# Citrobacter rodentium ROD_13891 (Putative periplasmic solute-binding protein)

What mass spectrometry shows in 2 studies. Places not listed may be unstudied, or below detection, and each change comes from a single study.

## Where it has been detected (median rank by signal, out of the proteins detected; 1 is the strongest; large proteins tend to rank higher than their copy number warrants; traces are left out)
colon epithelium (Mus musculus with Citrobacter rodentium) — rank 4100 of 6300 (1 study)

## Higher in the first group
wild-type C. rodentium-attached cells (6 dpi) vs uninfected — EpCAM+ colonic epithelial cells sorted from distal colon of C57BL/6 mice — 34-fold (n=3)
CRM12 C. rodentium-attached cells (6 dpi) vs uninfected — EpCAM+ colonic epithelial cells sorted from distal colon of C57BL/6 mice — 9.3-fold (n=3)
C. rodentium-attached vs non-attached cells, wild-type infection at 6 dpi — EpCAM+ colonic epithelial cells sorted from distal colon of C57BL/6 mice — 11-fold (n=3)
C. rodentium-attached vs non-attached cells, CRM12 infection at 6 dpi — EpCAM+ colonic epithelial cells sorted from distal colon of C57BL/6 mice — 4.1-fold (n=3)